**ARHGEF12, Rho guanine nucleotide exchange factor 12 in Homo sapiens (entries 1 to 297 of 595)**

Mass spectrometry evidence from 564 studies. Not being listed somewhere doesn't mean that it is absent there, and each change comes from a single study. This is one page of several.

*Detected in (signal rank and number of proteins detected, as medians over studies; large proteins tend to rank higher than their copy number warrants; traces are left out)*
* NCI-H292 cells: #120 of 6000 (1 study)
* thyroid: #280 of 2200 (1 study)
* NCI-H929 cells: #690 of 8500 (1 study)
* renal proximal tubular epithelial cells: #670 of 7500 (1 study)
* MRC-5 cells (Homo sapiens with Simian adenovirus Y25 with Severe acute respiratory syndrome coronavirus 2): #600 of 5900 (1 study)
* renal proximal tubular epithelial cells (Homo sapiens with BK polyomavirus): #700 of 7500 (1 study)
* iPSC-derived cortical neurons: #560 of 4600 (1 study)
* ABC-1 cells: #500 of 3300 (1 study)
* urothelial cells (Homo sapiens with BK polyomavirus): #790 of 7500 (1 study)
* urothelial cells: #820 of 7500 (1 study)
* CA1 region of hippocampus: #770 of 5300 (1 study)
* prefrontal cortex: #1000 of 8500 (1 study)
* ARPE-19 cells: #1200 of 8300 (1 study)
* AsPC-1 cells: #1100 of 6700 (1 study)
* left atrium: #1000 of 5300 (1 study)
* synovial membrane: #1200 of 7000 (1 study)
* kidney cortex: #1100 of 6200 (1 study)
* iPSC-derived retinal pigment epithelium: #1300 of 7600 (1 study)
* glomeruli: #970 of 4000 (2 studies, 880 to 1100)
* iPSC-derived neural cells: #1400 of 8300 (1 study)
* induced neurons: #1400 of 7600 (3 studies, 1300 to 3600)
* glomerulus: #700 of 1900 (3 studies, 360 to 1300)
* D283 Med cells: #1600 of 9600 (1 study)
* JJN-3 cells: #1500 of 8400 (1 study)
* iPSC-derived neuronal cells: #1500 of 7600 (1 study)
* BT-20 cells: #1500 of 8100 (1 study)
* kidney tubulointerstitium: #1400 of 6800 (1 study)
* perirhinal cortex: #1300 of 4900 (1 study)
* kidney tubules: #1300 of 5000 (1 study)
* platelets: #1100 of 3500 (4 studies, 940 to 1400)
* Hs 578T cells: #1400 of 5500 (1 study)
* fibroblasts (Homo sapiens with Murine respirovirus): #1600 of 7300 (1 study)
* PSN1 cells: #1800 of 8900 (1 study)
* white matter: #1600 of 6900 (1 study)
* KM12 cells: #1600 of 6700 (1 study)
* VL-17A cells: #1600 of 6100 (1 study)
* mesenchymal stem cells: #1700 of 6900 (2 studies, 1100 to 2300)
* mesangial cells: #1700 of 6800 (1 study)
* blood platelets: #1200 of 3700 (2 studies, 900 to 1600)
* HFFF-TERT fibroblasts: #1700 of 6900 (2 studies, 1200 to 2200)
* entorhinal cortex: #1400 of 4800 (1 study)
* HFFF-TERT fibroblasts (Homo sapiens with Vaccinia virus): #1700 of 6900 (2 studies, 1200 to 2300)
* kidney tubular epithelial cells: #2000 of 9200 (1 study)
* right atrium: #1500 of 5200 (2 studies, 1100 to 2000)
* HFFF2 cells: #1700 of 6700 (1 study)
* iPSC-derived astrocytes (Homo sapiens with JC polyomavirus): #1900 of 7600 (1 study)
* pancreatic neuroendocrine neoplasm: #1800 of 7000 (1 study)
* MRC-5 cells: #1500 of 4700 (2 studies, 600 to 2400)
* hTERT RPE-1 cells: #1900 of 7800 (2 studies, 1500 to 2400)
* SCC13 cells: #1400 of 4400 (1 study)
* EBC-1 cells: #1900 of 7100 (1 study)
* MCF7 and T47D cells: #1900 of 7400 (1 study)
* patient-derived tumoroids: #1800 of 6600 (1 study)
* lentoid bodies: #2100 of 8700 (1 study)
* RCC4 cells: #1800 of 6300 (1 study)
* HCCLM3 cells: #1800 of 5800 (1 study)
* kidney: #1600 of 4500 (3 studies, 1500 to 2700)
* granulosa cells: #1800 of 5700 (1 study)
* tumor: #1900 of 6200 (1 study)
* CD8+ CAR-T cells: #1900 of 6400 (1 study)
* HFFF-TERT fibroblasts (Homo sapiens with Human betaherpesvirus 5): #2000 of 7000 (2 studies, 1600 to 2400)
* foreskin fibroblasts: #2100 of 7200 (1 study)
* HFFF-TERT fibroblasts (Homo sapiens with human cytomegalovirus): #1900 of 5800 (1 study)
* luminal progenitor cells: #2000 of 5800 (1 study)
* adrenal gland: #2100 of 6900 (2 studies, 1200 to 3100)
* Merkel cell carcinoma xenograft tumor (Homo sapiens with Mus musculus): #2700 of 11000 (1 study)
* Ishikawa cells: #1900 of 5400 (2 studies, 1600 to 2300)
* head and neck squamous cell carcinoma tumor: #2500 of 9200 (1 study)
* epidermis: #1300 of 2400 (2 studies, 970 to 1700)
* lung tumor: #2200 of 6600 (3 studies, 2100 to 4700)
* cortical organoids: #1900 of 4900 (3 studies, 1700 to 2400)
* KBM-7 cells: #2300 of 7500 (1 study)
* umbilical vein endothelial cells: #2000 of 5600 (2 studies, 1000 to 3100)
* SNU-387 cells: #2200 of 6300 (2 studies, 860 to 3500)
* prostate cancer organoids: #2300 of 7100 (1 study)
* OPM-2 cells: #2500 of 8100 (1 study)
* exocrine pancreas: #2200 of 6700 (1 study)
* RPE1 cells: #1800 of 4200 (2 studies, 1400 to 2300)
* RC-K8 cells: #2500 of 7800 (1 study)
* LS1034 cells: #2500 of 7900 (1 study)
* mammary xenograft tumor (Homo sapiens with Mus musculus): #2500 of 8100 (1 study)
* SK-OV-3 cells: #2000 of 4800 (3 studies, 1800 to 3100)
* hippocampal graft (Homo sapiens with Mus musculus): #2500 of 7600 (1 study)
* 1BR3-hTERT cells: #2500 of 7400 (1 study)
* cardiac organoids: #2300 of 6600 (1 study)
* HFFF2 cells (Homo sapiens with Human betaherpesvirus 5): #2400 of 6800 (1 study)
* bronchial epithelial cells: #2100 of 5500 (1 study)
* Purkinje cells: #1700 of 3400 (1 study)
* cultured breast cell line: #2400 of 6900 (1 study)
* iPSC-derived neurons: #2400 of 6900 (5 studies, 1800 to 4400)
* aortic valve: #1800 of 3800 (1 study)
* LS180 cells: #3100 of 11000 (1 study)
* pancreatic cancer cells: #2500 of 7000 (2 studies, 900 to 4100)
* liver spheroids: #2300 of 5900 (1 study)
* NCI-H1568 cells: #2500 of 7200 (1 study)
* MDA-MB-468 cells: #2300 of 6200 (4 studies, 2200 to 3000)
* LM2 cells: #2600 of 7400 (1 study)
* 1321N1 cells: #3100 of 11000 (1 study)
* craniopharyngioma: #2200 of 5300 (1 study)
* pancreatic islets: #2400 of 5800 (2 studies, 2000 to 2700)
* iPSC-derived dopaminergic neurons: #2900 of 8800 (1 study)
* hippocampus: #2000 of 4200 (3 studies, 720 to 2200)
* skin fibroblasts: #2000 of 4100 (3 studies, 1800 to 2800)
* TIG-3 cells: #2600 of 6700 (1 study)
* Panc 10.05 cells: #2300 of 5500 (1 study)
* aortic smooth muscle cells: #2300 of 5300 (1 study)
* temporal cortex: #2200 of 4800 (2 studies, 2100 to 2300)
* hepatocytes: #2300 of 5200 (2 studies, 2200 to 2300)
* BT-549 cells: #2600 of 7000 (3 studies, 1300 to 3000)
* bronchial epithelial cells (Homo sapiens with Severe acute respiratory syndrome coronavirus 2): #2300 of 5400 (1 study)
* esophagus: #2500 of 5900 (2 studies, 2300 to 2700)
* dermal microvascular endothelial cells: #2600 of 6700 (2 studies, 2000 to 3300)
* KGN cells: #2100 of 4100 (1 study)
* bronchial epithelial cells (Homo sapiens with Severe acute respiratory syndrome-related coronavirus): #2400 of 5400 (1 study)
* breast tumor: #2300 of 4900 (3 studies, 1700 to 4600)
* lung: #2800 of 7300 (4 studies, 1400 to 3800)
* primary hepatocytes: #2400 of 5400 (2 studies, 1700 to 3100)
* MDA-MB-231 cells: #2600 of 6200 (17 studies, middle half 1700 to 3300)
* MM.1S cells: #2700 of 6800 (5 studies, 2000 to 3400)
* sperm: #2700 of 6800 (2 studies, 2400 to 3000)
* fibroblasts: #2800 of 7000 (4 studies, 1700 to 3600)
* occipital artery: #2100 of 4200 (1 study)
* retinal pigment epithelium: #2800 of 7100 (1 study)
* pancreatic tumor: #3000 of 8200 (2 studies)
* SNU-C5 cells (Homo sapiens with Escherichia coli): #3200 of 9100 (1 study)
* T cells: #2400 of 5100 (1 study)
* OVCAR-8 cells: #2700 of 6600 (1 study)
* THP-1 macrophages (Homo sapiens with Vaccinia virus): #2800 of 7200 (1 study)
* osteoblasts: #2800 of 7100 (1 study)
* THP-1 macrophages: #2800 of 7100 (1 study)
* placenta barrier model: #2800 of 7000 (1 study)
* colorectal adenoma: #2700 of 6300 (2 studies, 2200 to 3100)
* KCNR cells: #3200 of 8700 (1 study)
* tear fluid: #1900 of 3200 (2 studies, 1800 to 2000)
* heart left ventricle: #2800 of 6800 (2 studies, 2400 to 3100)
* BJ-5ta cells: #2700 of 6400 (1 study)
* meibomian gland carcinoma cells: #2100 of 3800 (1 study)
* blood: #2000 of 3400 (1 study)
* SK-MEL-28 cells: #3600 of 11000 (1 study)
* Flp-In T-REx 293 cells: #3200 of 8300 (1 study)
* LNCaP AI cells: #2900 of 6700 (1 study)
* skin tumor: #2800 of 6500 (1 study)
* GP2d cells: #2800 of 6200 (1 study)
* cerebellum: #2100 of 3800 (1 study)
* SW620 cells: #2900 of 6800 (3 studies, 1900 to 3000)
* HT-1080 cells: #3200 of 8200 (3 studies, 540 to 4700)
* dorsolateral prefrontal cortex: #1900 of 2800 (1 study)
* metastatic pancreatic ductal adenocarcinoma tumor: #2900 of 7000 (1 study)
* NB1 cells: #3200 of 8300 (2 studies, 1700 to 4700)
* fibroblasts (Homo sapiens with human cytomegalovirus): #2900 of 6600 (1 study)
* MD55A3 cells: #3100 of 7700 (1 study)
* TT cells: #3200 of 8100 (1 study)
* Calu-3 cells (Homo sapiens with Severe acute respiratory syndrome coronavirus 2): #3100 of 7400 (3 studies, 2800 to 4600)
* ovarian clear cell carcinoma cells: #2800 of 6100 (1 study)
* SK-BR-3 cells: #2700 of 5700 (2 studies, 2600 to 2800)
* A-498 cells: #3100 of 7400 (1 study)
* A673 cells: #2800 of 5900 (2 studies, 1500 to 4000)
* Ewing sarcoma cells: #3100 of 7300 (1 study)
* SNU-C5 cells: #3200 of 8000 (1 study)
* HFF-1 cells: #2600 of 5400 (3 studies, 1800 to 4300)
* glioblastoma cells: #3100 of 7200 (3 studies, 2200 to 3400)
* LP-1 cells: #3300 of 8100 (1 study)
* coronary artery smooth muscle cells: #2300 of 4000 (1 study)
* medulloblastoma tumor: #3300 of 8300 (1 study)
* urinary bladder: #2500 of 4600 (1 study)
* NCI-H1975 cells: #3300 of 7900 (1 study)
* SaOS-2 cells: #2700 of 5400 (2 studies, 1400 to 4000)
* SK-N-BE(2) cells: #3000 of 6600 (2 studies, 2500 to 3500)
* HCT-15 cells: #2700 of 5400 (1 study)
* spleen: #2100 of 3200 (1 study)
* HFF-1 cells (Homo sapiens with Monkeypox virus): #2000 of 3000 (1 study)
* pancreas: #2900 of 6300 (2 studies, 2500 to 3400)
* Caco-2 cells (Homo sapiens with Severe acute respiratory syndrome coronavirus 2): #2700 of 5200 (3 studies, 2300 to 4000)
* brain: #2600 of 5100 (3 studies, 2400 to 2900)
* midbrain organoids: #2900 of 6300 (1 study)
* SK-N-BE(2) cells (Homo sapiens with Human alphaherpesvirus 3): #2800 of 5600 (1 study)
* thoracic aorta: #3100 of 6800 (1 study)
* dermal lymphatic endothelial cells: #2600 of 4600 (1 study)
* SW480 and SW620 cells: #2300 of 3700 (1 study)
* lung endothelial cells: #3500 of 8500 (1 study)
* pericytes (Homo sapiens with Severe acute respiratory syndrome coronavirus 2): #3000 of 6500 (1 study)
* neuroblastoma cells: #2300 of 3800 (1 study)
* bone marrow mesenchymal stem cells: #3200 of 7100 (1 study)
* EA.hy926 cells: #3400 of 7900 (2 studies, 3300 to 3400)
* T47D cells: #2900 of 5700 (4 studies, 2400 to 3500)
* iPSC-derived astrocytes: #3200 of 6900 (2 studies, 2900 to 3400)
* liver: #2700 of 5200 (10 studies, middle half 2200 to 3500)
* cancer-associated fibroblasts: #3100 of 6700 (2 studies, 2800 to 3400)
* cancer cell lines: #3200 of 6900 (2 studies, 3000 to 3300)
* WM239A cells: #3200 of 7200 (1 study)
* pericytes (Homo sapiens with Human immunodeficiency virus 1 with Severe acute respiratory syndrome coronavirus 2): #3100 of 6500 (1 study)
* Caco-2 cells: #3200 of 6800 (3 studies, 2400 to 4000)
* KM12L4a cells: #2900 of 5600 (1 study)
* SH-SY5Y cells: #3300 of 7500 (11 studies, middle half 2800 to 4300)
* DLD-1 cells: #3100 of 6600 (5 studies, 1600 to 4500)
* kidney endothelial cells: #3600 of 8500 (1 study)
* pericytes: #3100 of 6500 (1 study)
* cerebral organoids: #3100 of 6500 (6 studies, 2600 to 3500)
* articular chondrocytes: #3300 of 7200 (1 study)
* HEK293 cells: #3300 of 7200 (25 studies, middle half 2400 to 4400)
* temporal artery: #2500 of 4200 (1 study)
* MAST109 cells: #3700 of 8700 (1 study)
* cardiac endothelial cells: #3600 of 8400 (1 study)
* blood outgrowth endothelial cells: #3600 of 8300 (1 study)
* anterior lens capsule: #2900 of 5500 (1 study)
* liver sinusoidal endothelial cells: #3300 of 6800 (1 study)
* MEL202 R625G-DEG cells: #3500 of 7900 (1 study)
* MFM223 and MDA-MB-231 cells: #3300 of 6900 (1 study)
* RKO cells: #3400 of 7100 (4 studies, 2600 to 3600)
* prostate cancer cells: #3600 of 8400 (2 studies, 1800 to 5500)
* brain microvascular endothelial cells: #2800 of 4900 (5 studies, 2400 to 3500)
* osteosarcoma cells: #3400 of 7100 (1 study)
* DKFZ-BT66 cells: #3000 of 5700 (1 study)
* BT-474 cells: #3100 of 5800 (4 studies, 2400 to 3800)
* GSC456 glioblastoma stem cells: #3400 of 7000 (1 study)
* cultured cancer cells: #3700 of 8300 (1 study)
* pluripotent stem cell-derived neurons: #2600 of 4100 (1 study)
* A549-hACE2 cells (Homo sapiens with Severe acute respiratory syndrome coronavirus 2): #3300 of 6700 (1 study)
* A549-hACE2 cells: #3300 of 6700 (1 study)
* HMy2.C1R cells: #3600 of 7700 (1 study)
* DKFZ-BT40 cells: #3000 of 5600 (1 study)
* HLE-B3 cells: #2800 of 4600 (1 study)
* Mast97 cells: #3800 of 8700 (1 study)
* skin: #2500 of 3700 (3 studies, 2100 to 2600)
* honeycomb cyst airway: #2400 of 3500 (1 study)
* A549 cells (Homo sapiens with Influenza A virus): #3800 of 8800 (2 studies, 2800 to 4800)
* MDA-MB-231-LM2 cells: #3000 of 5600 (1 study)
* HCT116 cells: #3300 of 6700 (18 studies, middle half 2800 to 3800)
* substantia nigra: #2900 of 5000 (2 studies, 2500 to 3300)
* GAMG cells: #3400 of 7000 (2 studies)
* brain endothelial cells: #3800 of 8500 (1 study)
* aortic endothelial cells: #3200 of 6100 (2 studies, 2500 to 3900)
* NCI-H2030 cells: #3100 of 5600 (2 studies, 2800 to 3400)
* neurons: #3100 of 5800 (1 study)
* liver endothelial cells: #3800 of 8400 (1 study)
* colon organoids: #3000 of 5400 (2 studies, 2200 to 3800)
* A375 cells: #3500 of 7400 (6 studies, 1800 to 4500)
* gingival fibroblasts (Homo sapiens with Human alphaherpesvirus 1): #3000 of 5200 (1 study)
* embryoid bodies: #3500 of 7200 (1 study)
* KURAMOCHI cells: #3000 of 5100 (1 study)
* HaCaT cells: #3800 of 8400 (3 studies, 3600 to 4500)
* cerebral cortex: #3100 of 5500 (4 studies, 1900 to 4600)
* valve interstitial cells: #3600 of 7600 (1 study)
* medulloblastoma: #3700 of 7700 (2 studies, 3300 to 4000)
* HEK293 Flp-In cells: #3800 of 8400 (1 study)
* SKOV3-IP1 cells: #3300 of 6300 (1 study)
* colon mucosa: #2900 of 4900 (1 study)
* dentate gyrus: #2900 of 4900 (1 study)
* CHME3 cells: #2600 of 3800 (1 study)
* LGG275 astrocytoma cells: #3100 of 5300 (1 study)
* H441 cells: #3700 of 7700 (2 studies, 3500 to 4000)
* SUM159PT cells: #3400 of 6400 (3 studies, 3000 to 4200)
* giant cell tumor of bone cells: #3600 of 7000 (1 study)
* HEK293T cells: #3600 of 7200 (18 studies, middle half 3100 to 4100)
* colon goblet cells: #3500 of 6800 (1 study)
* A549 cells (Homo sapiens with Simian adenovirus Y25 with Severe acute respiratory syndrome coronavirus 2): #3400 of 6400 (1 study)
* HT-29 cells: #3900 of 8300 (4 studies, 2100 to 5000)
* lung adenocarcinoma cells: #3600 of 7100 (2 studies, 3200 to 4000)
* A549 cells: #3700 of 7400 (15 studies, middle half 2700 to 4000)
* organotypic epidermis: #3500 of 6700 (1 study)
* intestinal organoid monolayers (Homo sapiens with microbial community): #3400 of 6300 (1 study)
* Calu-3 cells: #3700 of 7400 (2 studies, 2700 to 4700)
* SW480 cells: #3600 of 6900 (7 studies, 2000 to 5200)
* nasal mucosa: #2700 of 4000 (1 study)
* cholangiocytes: #3700 of 7500 (1 study)
* synovial fibroblasts: #3400 of 6000 (1 study)
* PC-3 cells: #3800 of 7500 (5 studies, 700 to 5300)
* KM12C cells: #3600 of 6800 (1 study)
* HAP1 cells: #3700 of 7200 (8 studies, middle half 2700 to 4100)
* HBEC3-KT cells: #3000 of 4600 (1 study)
* dermal fibroblasts: #3400 of 5800 (4 studies, 2700 to 3700)
* enteroids: #3500 of 6300 (1 study)
* exocrine pancreas parenchyma: #3400 of 5900 (1 study)
* double-positive cells: #3300 of 5800 (1 study)
* HUVEC: #4100 of 8500 (3 studies, 3700 to 4200)
* endothelial colony forming cells: #4000 of 8300 (1 study)
* SW1463 cells: #4100 of 8600 (1 study)
* OECM-1 cells: #3600 of 6700 (1 study)
* peripheral blood mononuclear cells: #3600 of 6500 (2 studies, 2900 to 4300)
* 293T cells: #3900 of 7600 (1 study)
* 293T cells (Homo sapiens with Severe acute respiratory syndrome coronavirus 2): #3900 of 7600 (1 study)
* pancreatic stroma: #3300 of 5300 (1 study)
* H460 cells: #3600 of 6500 (1 study)
* K562 cells: #3800 of 7100 (15 studies, middle half 2400 to 4100)
* KM12SM cells: #3700 of 6700 (1 study)
* HUVEC-CS cells: #3500 of 5900 (1 study)
* VCaP cells: #3600 of 6300 (2 studies, 3500 to 3600)
* choroid plexus organoids: #3600 of 6300 (1 study)
* fibroblasts (Homo sapiens with Human betaherpesvirus 5): #3800 of 6900 (1 study)
* embryonic stem cells: #4300 of 9000 (3 studies, 2900 to 4800)
* KMS-34 cells: #3100 of 4700 (1 study)
* A549-ACE2 cells: #3700 of 6300 (1 study)
* A549-ACE2 cells (Homo sapiens with Severe acute respiratory syndrome coronavirus 2): #3700 of 6300 (1 study)
* NCI-H660 cells: #4500 of 9500 (1 study)
* tumor pericytes: #3500 of 5600 (1 study)
* HEK293T cells (Homo sapiens with Severe acute respiratory syndrome coronavirus 2): #3400 of 5200 (1 study)
* HFF-1 cells (Homo sapiens with Human betaherpesvirus 5): #3300 of 5100 (1 study)